Title: Klebsiella pneumoniae argH Argininosuccinate lyase

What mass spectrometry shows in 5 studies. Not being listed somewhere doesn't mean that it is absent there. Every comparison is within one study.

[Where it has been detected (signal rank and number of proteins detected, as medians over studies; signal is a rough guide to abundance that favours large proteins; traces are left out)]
* cultured cells  rank 840 of 1700 (5 studies, 250 to 1200)

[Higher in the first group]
* human serum vs RPMI 1640 medium (2 h), in Klebsiella pneumoniae strain 03-311-0071 bacterial cultures: 1.6-fold (n=6)
* human serum vs RPMI 1640 medium (2 h), in Klebsiella pneumoniae strain AJ055 bacterial cultures: 1.8-fold (n=6)